Homo sapiens ABCB10 (ATP-binding cassette sub-family B member 10, mitochondrial) (entries 1 to 248 of 497)

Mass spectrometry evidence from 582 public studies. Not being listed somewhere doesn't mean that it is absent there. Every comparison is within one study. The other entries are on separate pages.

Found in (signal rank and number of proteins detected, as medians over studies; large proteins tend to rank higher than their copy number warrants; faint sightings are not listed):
intestine: no. 280 of 2600 (1 study)
EOL-1 cells: no. 480 of 5900 (1 study)
bone marrow reticulocytes: no. 320 of 1700 (1 study)
OCI-AML2 cells: no. 570 of 5200 (2 studies, 530 to 610)
OCI-AML5 cells: no. 730 of 5900 (1 study)
imBMEP-A cells: no. 600 of 3500 (1 study)
myotubes: no. 750 of 4800 (1 study)
MV4-11 cells: no. 960 of 6300 (6 studies, 880 to 2200)
brown adipocytes: no. 680 of 3100 (1 study)
HL-60 cells: no. 870 of 4600 (6 studies, 310 to 1300)
Flp-In T-REx 293 cells: no. 1300 of 8300 (1 study)
induced hepatocytes: no. 1100 of 5900 (1 study)
occipital artery: no. 940 of 4200 (1 study)
SIG-M5 cells: no. 1200 of 5800 (1 study)
myocardium: no. 1300 of 6000 (1 study)
pelvis: no. 1400 of 5400 (1 study)
MM6 cells: no. 1500 of 5900 (1 study)
temporal artery: no. 1200 of 4200 (1 study)
small airway: no. 990 of 2600 (1 study)
BE(2)-C cells: no. 1400 of 5400 (2 studies, 700 to 2200)
PL-21 cells: no. 1500 of 5700 (1 study)
vertebra bone marrow: no. 1500 of 5400 (1 study)
D283 Med cells: no. 2000 of 9600 (1 study)
NB4 cells: no. 1600 of 6000 (1 study)
N/TERT-1 keratinocytes: no. 1700 of 6900 (1 study)
hepatocyte-like cells: no. 1200 of 3300 (1 study)
pelvis bone marrow: no. 1500 of 5500 (1 study)
pancreatic cancer cells: no. 1700 of 6300 (3 studies, 1400 to 2000)
Mono-Mac-6 cells: no. 1700 of 6000 (1 study)
bile duct: no. 1500 of 4600 (1 study)
Huh7 cells (Homo sapiens with MERS coronavirus): no. 1800 of 6900 (1 study)
PSN1 cells: no. 2100 of 8900 (1 study)
MOLM-13 cells: no. 1700 of 5800 (3 studies, 1500 to 2100)
jejunal enterocytes: no. 1800 of 6200 (1 study)
SET-2 cells: no. 1700 of 5900 (1 study)
cervical squamous cell carcinoma cells: no. 1800 of 6300 (1 study)
UPMD2 cells: no. 1300 of 3200 (1 study)
Kasumi-1 cells: no. 1900 of 5900 (1 study)
NCI-H660 cells: no. 2400 of 9500 (1 study)
H460 cells: no. 1700 of 4800 (2 studies, 1500 to 2000)
vertebra: no. 1900 of 5700 (1 study)
T-ALL cells: no. 2100 of 7500 (1 study)
bone marrow mesenchymal stem cells: no. 2100 of 7100 (1 study)
MEL202 R625G-DEG cells: no. 2200 of 7900 (1 study)
ML-2 cells: no. 1900 of 5800 (1 study)
peripheral blood AML blasts: no. 1900 of 5500 (1 study)
liver spheroids: no. 2000 of 5900 (1 study)
breast tumor: no. 1900 of 5700 (2 studies, 1000 to 2800)
HCT-15 cells: no. 1900 of 5400 (1 study)
proximal tubular epithelial cells: no. 2100 of 6400 (1 study)
blood neutrophils: no. 1800 of 4800 (2 studies, 530 to 3100)
jejunal mucosa: no. 2100 of 6400 (1 study)
AML blasts: no. 2000 of 5800 (2 studies, 1500 to 2500)
UPMM3 cells: no. 1500 of 3200 (1 study)
HEL92.1.7 cells: no. 2000 of 5800 (1 study)
SW1463 cells: no. 2400 of 8600 (1 study)
chronic lymphocytic leukemia cells: no. 1600 of 3800 (3 studies, 1100 to 2300)
PLB-985 cells: no. 2000 of 5900 (1 study)
heart left ventricle: no. 2000 of 5500 (3 studies, 2000 to 2300)
primary hepatocytes: no. 2000 of 5400 (2 studies, 1500 to 2400)
T-REx-293 cells: no. 2300 of 7100 (2 studies, 1900 to 2600)
dermal microvascular endothelial cells: no. 2200 of 6700 (2 studies, 1600 to 2900)
hepatic progenitor cells: no. 1600 of 3400 (1 study)
liver sinusoidal endothelial cells: no. 2200 of 6800 (1 study)
skull: no. 1800 of 4200 (2 studies, 1400 to 2200)
hepatocytes: no. 1700 of 3800 (6 studies, 820 to 2200)
K562 cells: no. 2200 of 6200 (18 studies, middle half 1800 to 2600)
TEX cells: no. 2300 of 6800 (1 study)
KG-1 cells: no. 2200 of 6000 (1 study)
CD4+ T cells: no. 2500 of 7700 (2 studies, 720 to 4200)
HT-1080 cells: no. 2600 of 8500 (2 studies, 2400 to 2800)
3D bone model: no. 1600 of 3300 (1 study)
mature monocyte-derived dendritic cells: no. 1800 of 3800 (1 study)
HEK293 cells: no. 2400 of 6800 (37 studies, middle half 2000 to 2900)
acute myeloid leukemia cells: no. 1900 of 4300 (1 study)
A673 cells: no. 2300 of 6300 (1 study)
SK-BR-3 cells: no. 2200 of 5600 (1 study)
HAP1 cells: no. 2400 of 7100 (9 studies, middle half 2000 to 3400)
heart: no. 1900 of 4200 (3 studies, 1200 to 2800)
1321N1 cells: no. 3100 of 11000 (1 study)
skull bone marrow: no. 2000 of 4300 (1 study)
iPSC-derived cardioids: no. 2000 of 4600 (1 study)
hepatocyte spheroids: no. 1800 of 3400 (2 studies, 1400 to 2100)
22Rv1 cells: no. 2400 of 6300 (4 studies, 1200 to 2800)
prefrontal cortex: no. 2800 of 8500 (1 study)
adrenal gland: no. 2400 of 6300 (3 studies, 1700 to 3600)
SKM-1 cells: no. 2300 of 6000 (1 study)
UPMM2 cells: no. 1700 of 3000 (1 study)
melanoma: no. 2400 of 6100 (2 studies, 1800 to 3000)
osteosarcoma cells: no. 2600 of 7100 (1 study)
MCF10A cells: no. 2600 of 6800 (6 studies, 1600 to 3300)
RS4;11 cells: no. 2400 of 5800 (1 study)
kidney tubules: no. 2200 of 5000 (1 study)
ME-1 cells: no. 2400 of 5800 (1 study)
NUGC-4 cells: no. 1500 of 2300 (1 study)
peripheral blood leukemia cells: no. 2300 of 5600 (3 studies, 1800 to 2400)
pancreatic islets: no. 2600 of 6900 (1 study)
giant cell tumor of bone cells: no. 2700 of 7000 (1 study)
jejunal enteroids: no. 2600 of 6700 (1 study)
monocytes: no. 1700 of 2800 (1 study)
left ventricle myocardium: no. 1700 of 2700 (2 studies, 1600 to 1800)
prostate cancer organoids: no. 2700 of 7100 (1 study)
diffuse intrinsic pontine glioma cells: no. 2000 of 3800 (1 study)
A375 cells: no. 2500 of 6100 (11 studies, middle half 2300 to 3200)
HEK293 Flp-In cells: no. 3000 of 8400 (1 study)
osteoblasts: no. 2700 of 7100 (1 study)
blood: no. 1900 of 3400 (1 study)
OCI-AML3 cells: no. 2100 of 4300 (3 studies, 1500 to 2600)
MIA PaCa-2 cells: no. 2500 of 6100 (8 studies, middle half 2300 to 2900)
Huh7 cells (Homo sapiens with SARS coronavirus): no. 2600 of 6500 (1 study)
retinal pigment epithelium: no. 2800 of 7100 (1 study)
TT cells: no. 3000 of 8100 (1 study)
LS1034 cells: no. 2900 of 7900 (1 study)
HUVEC-CS cells: no. 2600 of 5900 (1 study)
Huh7 cells (Homo sapiens with Severe acute respiratory syndrome coronavirus 2): no. 2900 of 7600 (1 study)
293T cells: no. 2900 of 7600 (1 study)
AML cells: no. 2600 of 5800 (4 studies, 1000 to 3600)
HepAD38 cells: no. 2200 of 4400 (1 study)
CD34+ bone marrow cells: no. 2200 of 4100 (1 study)
MEG-01 cells: no. 2900 of 7300 (2 studies, 2700 to 3100)
HEK293A cells: no. 2200 of 4400 (1 study)
LS180 cells: no. 3600 of 11000 (1 study)
OVSAHO cells: no. 2400 of 5000 (1 study)
293T cells (Homo sapiens with Severe acute respiratory syndrome coronavirus 2): no. 3000 of 7600 (1 study)
UT-7 cells: no. 2600 of 5900 (1 study)
THP-1 macrophages (Homo sapiens with Vaccinia virus): no. 2900 of 7200 (1 study)
GP2d cells: no. 2700 of 6200 (1 study)
left ventricle: no. 2400 of 5000 (5 studies, 1900 to 3000)
cultured adipocytes: no. 2700 of 6000 (1 study)
pheochromocytoma cells: no. 2100 of 3600 (1 study)
HEK293T cells: no. 2800 of 6300 (28 studies, middle half 2200 to 3100)
mesenchymal stem cells: no. 2900 of 6800 (1 study)
KG-1a cells: no. 2700 of 6000 (1 study)
SW480 cells: no. 2900 of 6800 (4 studies, 2600 to 4700)
HepG2 cells: no. 2900 of 7000 (16 studies, middle half 2700 to 3200)
MDA-MB-231-LM2 cells: no. 2600 of 5600 (1 study)
tumor pericytes: no. 2600 of 5600 (1 study)
liver: no. 2600 of 5100 (11 studies, middle half 1900 to 2900)
MDA-MB-231 cells: no. 2800 of 6400 (13 studies, middle half 2300 to 3400)
OV231 cells: no. 3000 of 7200 (1 study)
monocytes (Homo sapiens with Zika virus): no. 1900 of 2800 (1 study)
T47D cells: no. 2700 of 5600 (3 studies, 2300 to 3600)
bone marrow plasma cells: no. 2800 of 5900 (1 study)
Jurkat cells: no. 3000 of 7000 (10 studies, middle half 2500 to 3400)
KYSE-270 cells: no. 3300 of 8300 (1 study)
prostate tumor orthograft (Homo sapiens with Mus musculus): no. 2000 of 3000 (1 study)
P12-ICHIKAWA cells: no. 2100 of 3300 (1 study)
CD8+ T cells: no. 2000 of 2900 (1 study)
Mast97 cells: no. 3400 of 8700 (1 study)
colorectal tumor: no. 3300 of 8000 (2 studies, 2000 to 4600)
kidney tubulointerstitium: no. 3000 of 6800 (1 study)
skeletal muscle: no. 2500 of 4700 (3 studies, 2500 to 2600)
SW620 cells: no. 3100 of 7200 (2 studies, 2800 to 3400)
JHOC-5 cells: no. 3000 of 6900 (2 studies, 2800 to 3300)
SU.86.86 cells: no. 3300 of 7900 (1 study)
patient-derived tumoroids: no. 3000 of 6600 (1 study)
NALM-6 cells: no. 3300 of 8100 (1 study)
bronchoalveolar lavage fluid: no. 2500 of 4600 (1 study)
cultured cancer cells: no. 3400 of 8300 (1 study)
T cells: no. 2500 of 4400 (3 studies, 1600 to 3200)
cultured breast cell line: no. 3100 of 6900 (1 study)
SD-1 cells: no. 2800 of 5700 (1 study)
NCI-H292 cells: no. 2900 of 6000 (1 study)
KCNR cells: no. 3500 of 8700 (1 study)
pleura: no. 2800 of 5500 (1 study)
HaCaT cells: no. 3500 of 8400 (3 studies, 3400 to 3900)
fibroblasts: no. 3100 of 6800 (3 studies, 1300 to 3800)
monocyte-derived mature dendritic cells (Homo sapiens with Human alphaherpesvirus 1): no. 2400 of 3900 (1 study)
monocyte-derived mature dendritic cells: no. 2400 of 3900 (1 study)
peripheral blood mononuclear cells: no. 2900 of 5900 (3 studies, 1500 to 3000)
K029A cells: no. 3100 of 6600 (1 study)
Huh7 cells: no. 3300 of 7500 (8 studies, middle half 2800 to 4000)
THP-1 macrophages: no. 3000 of 6300 (2 studies, 3000 to 3100)
A549-ACE2 cells (Homo sapiens with Severe acute respiratory syndrome coronavirus 2): no. 2900 of 5700 (2 studies, 2600 to 3200)
interventricular septum: no. 2800 of 5400 (1 study)
A375R cells: no. 2900 of 5600 (1 study)
MDA-MB-415 cells: no. 2500 of 4000 (1 study)
MDA-MB-468 cells: no. 3500 of 8200 (2 studies, 2800 to 4200)
CD4+ CAR-T cells: no. 2800 of 5100 (1 study)
VL-17A cells: no. 3000 of 6100 (1 study)
leukemic stem/progenitor cells: no. 3400 of 7800 (1 study)
Caco-2 cells: no. 3100 of 6300 (2 studies, 1700 to 4500)
A549-ACE2 cells: no. 2900 of 5700 (2 studies, 2600 to 3300)
U1 cells (Homo sapiens with Human immunodeficiency virus 1): no. 3100 of 6400 (1 study)
exocrine pancreas: no. 3200 of 6700 (1 study)
MM.1S cells: no. 3100 of 6400 (4 studies, 1100 to 3600)
HMy2.C1R cells: no. 3400 of 7700 (1 study)
THP-1 cells: no. 3000 of 5900 (12 studies, middle half 2600 to 3500)
LNCaP cells: no. 3200 of 6600 (3 studies, 2000 to 3200)
mobilized peripheral blood CD34+ cells: no. 3600 of 8300 (1 study)
Hep3B2.1-7 cells: no. 3200 of 6600 (1 study)
platelets: no. 2400 of 3800 (2 studies, 2100 to 2800)
A549 cells (Homo sapiens with Influenza A virus): no. 3700 of 8800 (2 studies, 2100 to 5300)
hepatic stellate cells: no. 3200 of 6400 (1 study)
enteroids: no. 3200 of 6300 (1 study)
kidney: no. 2900 of 5200 (2 studies, 2500 to 3200)
MAST109 cells: no. 3700 of 8700 (1 study)
B cells: no. 2800 of 4900 (2 studies, 1800 to 3800)
JJN-3 cells: no. 3700 of 8400 (1 study)
intestinal epithelial cell monolayers: no. 3000 of 5500 (1 study)
gastric cancer cell lines: no. 3500 of 7500 (1 study)
1BR3-hTERT cells: no. 3500 of 7400 (1 study)
colorectal cancer organoids: no. 3200 of 6300 (2 studies, 2500 to 4000)
iPSC-derived microglia: no. 3300 of 6700 (2 studies, 3200 to 3500)
fibroblasts (Homo sapiens with Human betaherpesvirus 5): no. 3400 of 6900 (1 study)
A549 cells: no. 3500 of 7200 (19 studies, middle half 2700 to 4000)
hTERT RPE-1 cells: no. 3500 of 7100 (1 study)
RKO cells: no. 3500 of 7000 (5 studies, 3000 to 4500)
HCT116 cells: no. 3400 of 6700 (17 studies, middle half 2800 to 4200)
naive pluripotent stem cells: no. 2700 of 4300 (1 study)
iPSC-derived dopaminergic neurons: no. 3900 of 8800 (1 study)
THP-1 cells (Homo sapiens with Semliki Forest virus): no. 2900 of 4900 (1 study)
SUM159PT cells: no. 3100 of 5600 (4 studies, 2700 to 3300)
BT-474 cells: no. 3700 of 7700 (2 studies, 3000 to 4300)
microglia: no. 3600 of 7200 (1 study)
intestinal organoid monolayers (Homo sapiens with microbial community): no. 3300 of 6300 (1 study)
OCI-Ly1 cells: no. 3700 of 7900 (1 study)
pancreatic duct-like organoids: no. 2700 of 4200 (1 study)
A549-hACE2 cells (Homo sapiens with Severe acute respiratory syndrome coronavirus 2): no. 3500 of 6700 (1 study)
IGROV1 cells: no. 3000 of 5200 (1 study)
skin fibroblasts: no. 3600 of 7300 (2 studies, 3600 to 3700)
induced neurons: no. 3700 of 7600 (3 studies, 3500 to 5400)
colon goblet cells: no. 3500 of 6800 (1 study)
monocyte-derived macrophages: no. 3300 of 5900 (3 studies, 2700 to 3900)
A549-hACE2 cells: no. 3500 of 6700 (1 study)
glioma stem cells: no. 4000 of 8500 (2 studies, 2800 to 5100)
SCC13 cells: no. 2800 of 4400 (1 study)
left atrium: no. 3100 of 5300 (1 study)
iPSC-derived macrophages: no. 3100 of 5300 (3 studies, 2300 to 3700)
skin tumor: no. 3500 of 6500 (1 study)
pancreatic neuroendocrine neoplasm: no. 3600 of 7000 (1 study)
PC-3 cells: no. 3700 of 7200 (6 studies, 2600 to 4800)
iPSC-derived neurons: no. 3800 of 7600 (2 studies, 3500 to 4000)
HEL cells: no. 3200 of 5500 (1 study)
U937 cells: no. 3300 of 5800 (5 studies, 1700 to 3800)
T24 cells: no. 3800 of 7700 (2 studies, 3200 to 4400)
A549 cells (Homo sapiens with Simian adenovirus Y25 with Severe acute respiratory syndrome coronavirus 2): no. 3500 of 6400 (1 study)
ES-2 cells: no. 3000 of 4800 (1 study)
NCI-H1975 cells: no. 3900 of 7900 (1 study)
A2780 cells: no. 3500 of 6300 (2 studies, 2300 to 4700)
UM-UC-3 cells: no. 3200 of 5200 (1 study)
pancreas: no. 3500 of 6200 (1 study)
HUVEC: no. 3900 of 7700 (2 studies, 3700 to 4100)
prostate cancer cells: no. 4400 of 9600 (1 study)
KM12 cells: no. 3700 of 6700 (1 study)
NCI-H929 cells: no. 4100 of 8500 (1 study)
glioblastoma cells: no. 4200 of 8700 (2 studies, 1800 to 6600)
RH36 cells: no. 2900 of 4300 (1 study)